DIS3 homolog, exosome endoribonuclease and 3'-5' exoribonuclease (DIS3), Gallus gallus

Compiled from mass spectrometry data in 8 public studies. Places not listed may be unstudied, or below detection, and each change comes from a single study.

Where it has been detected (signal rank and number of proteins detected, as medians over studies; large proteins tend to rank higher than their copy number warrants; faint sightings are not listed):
• DT40 cells — no. 900 of 5100 (2 studies, 760 to 1000)
• bursa of Fabricius (Gallus gallus with Reticuloendotheliosis virus) — no. 1100 of 5600 (1 study)
• midbrain — no. 1200 of 5800 (1 study)
• chondrogenic micromass culture — no. 1600 of 5900 (1 study)
• liver — no. 2400 of 5300 (1 study)
• brain — no. 4400 of 6300 (1 study)

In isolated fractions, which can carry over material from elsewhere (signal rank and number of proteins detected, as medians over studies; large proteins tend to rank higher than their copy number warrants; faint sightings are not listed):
• DT40 cells, chromatin — no. 230 of 4200 (1 study)

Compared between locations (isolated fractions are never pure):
• migrasomes (collagen) vs cell body [Gallus gallus embryo cells]: 1.7x lower (n=3)
• migrasomes (trypsin) vs cell body [Gallus gallus embryo cells]: 1.7x lower (n=2)